Title: RNASE4 (Ribonuclease 4), Equus caballus

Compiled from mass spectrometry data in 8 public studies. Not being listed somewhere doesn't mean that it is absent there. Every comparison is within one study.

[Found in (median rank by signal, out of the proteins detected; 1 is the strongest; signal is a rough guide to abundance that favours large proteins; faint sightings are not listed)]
• articular cartilage [#94 of 3000 (1 study)]
• synovial fluid [#200 of 670 (1 study)]
• seminal plasma [#250 of 550 (1 study)]
• superficial digital flexor tendon [#1100 of 4600 (1 study)]
• deep digital flexor tendon [#1100 of 3900 (1 study)]
• left ventricle [#1200 of 2700 (1 study)]
• common digital extensor tendon [#1600 of 3800 (1 study)]
• left atrium [#1600 of 3100 (3 studies, 880 to 2800)]
• right atrium [#1900 of 3900 (2 studies, 840 to 3000)]
• right ventricle [#3100 of 4600 (1 study)]

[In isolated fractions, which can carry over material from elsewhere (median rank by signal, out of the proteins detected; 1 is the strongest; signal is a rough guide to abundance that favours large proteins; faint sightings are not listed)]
• co-culture, culture medium [#77 of 600 (1 study)]
• myofibroblasts, culture medium [#91 of 610 (1 study)]

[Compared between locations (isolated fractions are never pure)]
• Equus caballus; deep digital flexor tendon vs common digital extensor tendon: 1.6× higher (n=19)